**Cbx8, Chromobox 8, Rattus norvegicus [A6HL67]**

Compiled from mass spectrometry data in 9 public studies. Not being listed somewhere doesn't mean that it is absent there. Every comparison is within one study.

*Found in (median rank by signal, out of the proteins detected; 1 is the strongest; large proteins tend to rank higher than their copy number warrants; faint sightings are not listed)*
- R28 cells [rank 1400 of 4200 (1 study)]
- INS-1 cells [rank 2200 of 5000 (1 study)]
- INS-1E cells [rank 3300 of 10000 (1 study)]
- NR8383 cells [rank 3700 of 6000 (1 study)]
- cultured neuronal cells [rank 3800 of 6300 (1 study)]
- bone marrow mesenchymal stromal cells [rank 5000 of 7300 (1 study)]

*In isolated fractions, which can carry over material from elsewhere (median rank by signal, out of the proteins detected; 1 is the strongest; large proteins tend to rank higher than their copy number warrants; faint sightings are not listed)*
- INS-1E cells, nucleus [rank 960 of 9300 (1 study)]
- INS-1E cells, membranes [rank 1800 of 9300 (1 study)]

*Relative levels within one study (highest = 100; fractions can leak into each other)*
- fractions of INS-1E cells: nucleus 100, membranes 27, whole 12, cytoplasm 1

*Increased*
- 7-day myotubes vs undifferentiated myoblasts — membrane-enriched fraction of rat L6 myoblast cell line differentiated into myotubes — 1.3-fold (n=3)

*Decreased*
- 3 h after oleic acid vs before treatment — lung tissue of rats — 1.5-fold (n=3)

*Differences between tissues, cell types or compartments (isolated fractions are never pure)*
- cytoplasm vs total lysate — Rattus norvegicus INS-1E cells — 11-fold lower (n=3)
- membrane fraction vs total lysate — Rattus norvegicus INS-1E cells — 1.8-fold higher (n=3)
- nucleus vs total lysate — Rattus norvegicus INS-1E cells — 7.1-fold higher (n=3)

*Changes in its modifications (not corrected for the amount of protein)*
- S296 phosphorylation (Q4FZS1): aripiprazole vs untreated — differentiated rat L6 myotubes — 2.2-fold higher (n=4)